PCYT1B (Phosphate cytidylyltransferase 1, choline, beta) in Chlorocebus sabaeus [A0A0D9RPE6]

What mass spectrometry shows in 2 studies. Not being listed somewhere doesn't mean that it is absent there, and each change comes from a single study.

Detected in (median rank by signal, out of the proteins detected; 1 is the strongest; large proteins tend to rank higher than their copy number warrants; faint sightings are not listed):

- COS-7 cells  rank 1600 of 7900 (1 study)
- Vero E6 cells (Chlorocebus sabaeus with Severe acute respiratory syndrome coronavirus 2)  rank 2300 of 6100 (1 study)
- Vero E6 cells  rank 2300 of 6100 (1 study)